## Metabolites identified in the duodenum of uninfected Golden Syrian hamsters (positive-mode LC-MS/MS)

Duodenum was taken from uninfected Golden Syrian hamsters that served as controls in a study of visceral leishmaniasis caused by Leishmania donovani. Animals were perfused with saline before tissue collection. Water–methanol and dichloromethane–methanol extracts were combined and analysed by reversed-phase (C8) liquid chromatography–tandem mass spectrometry in positive ion mode. Compounds were named by matching fragment spectra to public libraries, so the list covers only a small, confidently matched subset of the tissue's metabolites.

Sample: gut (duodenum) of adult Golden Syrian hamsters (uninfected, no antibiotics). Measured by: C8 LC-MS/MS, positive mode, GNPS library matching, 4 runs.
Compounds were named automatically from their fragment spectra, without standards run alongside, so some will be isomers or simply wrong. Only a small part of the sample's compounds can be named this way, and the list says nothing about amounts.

| molecule | runs identified in |
| --- | --- |
| Arginine | 4/4 |
| Glutamic acid | 4/4 |
| Glycocholic acid | 4/4 |
| Kynurenine | 4/4 |
| N6-Succinyladenosine | 4/4 |
| Pantothenic acid | 4/4 |
| Spermidine | 4/4 |
| Spermine | 4/4 |
| Glutamine | 3/4 |
| Histidine | 3/4 |
| Lumichrome | 3/4 |
| Cholic acid | 2/4 |
| Citrulline | 2/4 |
| Glycerophosphocholine | 2/4 |
| Glycoursodeoxycholic acid | 2/4 |
| Phosphocholine | 2/4 |
| Riboflavin | 2/4 |

Bile acids, including glycocholic, cholic and glycoursodeoxycholic acid, appear alongside amino acids, as expected for a segment of gut that receives bile. The polyamines spermidine and spermine, which are plentiful in the rapidly renewing intestinal lining, were matched in every run. Lumichrome is a breakdown product of riboflavin and may partly form during sample handling.